ATP5F1A, ATP synthase F(1) complex subunit alpha, mitochondrial in Sus scrofa

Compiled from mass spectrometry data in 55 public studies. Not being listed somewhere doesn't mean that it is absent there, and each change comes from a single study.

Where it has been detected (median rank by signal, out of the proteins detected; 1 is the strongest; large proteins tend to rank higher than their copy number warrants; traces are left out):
  kidney: no. 5 of 3300 (1 study)
  heart: no. 4 of 1400 (1 study)
  anterior pituitary cells: no. 10 of 6400 (1 study)
  cerebral cortex: no. 10 of 4600 (1 study)
  caudate nucleus: no. 11 of 5100 (1 study)
  pancreatic ductal organoids: no. 22 of 8300 (1 study)
  longissimus dorsi muscle: no. 19 of 5100 (1 study)
  heart left ventricle: no. 14 of 2400 (2 studies, 13 to 15)
  pituitary gland: no. 24 of 6400 (1 study)
  granulosa cells: no. 20 of 3700 (2 studies, 12 to 27)
  heart: no. 14 of 1700 (3 studies, 5 to 15)
  pancreas: no. 29 of 6500 (2 studies, 22 to 36)
  proximal colon: no. 22 of 3500 (1 study)
  ileum: no. 29 of 3300 (1 study)
  vocal fold: no. 22 of 1600 (1 study)
  cecum: no. 38 of 3500 (1 study)
  liver: no. 41 of 3700 (2 studies, 17 to 65)
  jejunum: no. 40 of 3500 (1 study)
  skeletal muscle (thigh): no. 29 of 1700 (1 study)
  adenohypophysis: no. 39 of 2600 (1 study)
  glomerulus: no. 29 of 1400 (1 study)
  stomach fundus: no. 40 of 2400 (1 study)
  skeletal muscle (upper arm): no. 33 of 1600 (1 study)
  endometrium: no. 61 of 5100 (1 study)
  duodenum: no. 52 of 3500 (1 study)
  distal colon: no. 50 of 3200 (1 study)
  lung: no. 63 of 4600 (1 study)
  sperm: no. 42 of 1800 (1 study)
  sperm: no. 46 of 1700 (1 study)
  skeletal muscle: no. 48 of 1800 (4 studies, 32 to 61)
  monocyte-derived macrophages (Sus scrofa with Suid alphaherpesvirus 1): no. 17 of 200 (1 study)
  jejunum: no. 45 of 1300 (1 study)
  stomach pylorus: no. 69 of 3000 (1 study)
  monocyte-derived macrophages: no. 17 of 170 (1 study)
  airway leukocytes: no. 66 of 2400 (1 study)
  retina: no. 33 of 610 (3 studies, 20 to 54)
  small intestine submucosa: no. 49 of 1300 (1 study)
  jejunum (Sus scrofa domesticus with Porcine epidemic diarrhea virus): no. 50 of 1300 (1 study)
  liver: no. 56 of 1500 (1 study)
  lung: no. 95 of 4200 (2 studies, 66 to 120)
  lung upper lobe: no. 83 of 2900 (1 study)
  lung lower lobe: no. 89 of 3200 (1 study)
  monocyte-derived macrophages (Sus scrofa with African swine fever virus): no. 27 of 270 (1 study)
  artery: no. 79 of 2100 (1 study)
  biceps femoris muscle: no. 54 of 910 (1 study)
  mandibular alveolar bone: no. 36 of 400 (1 study)
  triceps brachii muscle: no. 60 of 950 (1 study)
  maxillary alveolar bone: no. 43 of 430 (1 study)
  muscle satellite cells: no. 140 of 2700 (1 study)
  oocytes: no. 110 of 1700 (1 study)
  breast: no. 120 of 2200 (1 study)
  IPEC-J2 cells: no. 150 of 2000 (1 study)
  Sertoli cells: no. 27 of 59 (1 study)
  WSL cells: no. 220 of 3300 (2 studies, 170 to 270)
  IPEC-J2 cells (Sus scrofa with Salmonella enterica): no. 180 of 2100 (1 study)
  feces (microbial community with Sus scrofa domesticus): no. 59 of 160 (1 study)
  skeletal muscle: no. 140 of 780 (1 study)
  fermented sausage (Sus scrofa with Lactococcus lactis): no. 240 of 1900 (1 study)
  articular cartilage: no. 210 of 520 (1 study)
  blood plasma: no. 600 of 1000 (1 study)

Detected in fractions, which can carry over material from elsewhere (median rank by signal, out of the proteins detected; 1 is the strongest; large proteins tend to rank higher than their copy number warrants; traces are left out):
  liver, microsomes: no. 27 of 1000 (2 studies, 9 to 45)
  liver, microsomes: no. 40 of 1600 (1 study)
  artery, decellularized extracellular matrix: no. 52 of 2400 (1 study)
  gastric parietal cells, stimulation-associated vesicles: no. 57 of 2400 (1 study)
  stomach, extracellular matrix: no. 72 of 560 (1 study)
  gastric parietal cells, tubulovesicles: no. 150 of 2400 (1 study)
  breast, decellularized extracellular matrix: no. 120 of 1300 (1 study)
  stomach, decellularized extracellular matrix: no. 160 of 660 (1 study)
  seminal plasma, extracellular vesicles: no. 370 of 1200 (1 study)
  kidney, cytosol: no. 450 of 1600 (1 study)

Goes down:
  DMD exon 52 deletion vs wild type, younger than 1 week [skeletal muscle of domestic pigs]: 2.2x (n=4)
  Duchenne muscular dystrophy model (DMD exon 52 deletion) vs wild type [skeletal muscle (tibialis cranialis) of 3.5-month-old pigs]: 2.1x (n=3)

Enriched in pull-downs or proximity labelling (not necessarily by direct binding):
  CP204L-GFP pull-down vs GFP alone, both mock-infected [GFP-trap pull-downs from wild boar lung WSL cells stably expressing GFP or CP204L-GFP]: 5.9x (n=3)
  CP204L-GFP pull-down vs GFP alone, both infected with ASFV [GFP-trap pull-downs from wild boar lung WSL cells stably expressing GFP or CP204L-GFP]: 5.3x (n=4)
  VPS39-GFP pull-down vs GFP alone, uninfected [anti-GFP pull-downs from porcine WSL lung-derived cells expressing VPS39-GFP vs anti-GFP pull-downs from porcine WSL lung-derived cells expressing GFP]: 29x (n=3)
  VPS39-GFP pull-down vs GFP alone, ASFV-infected [anti-GFP pull-downs from porcine WSL lung-derived cells expressing VPS39-GFP vs anti-GFP pull-downs from porcine WSL lung-derived cells expressing GFP]: 32x (n=4)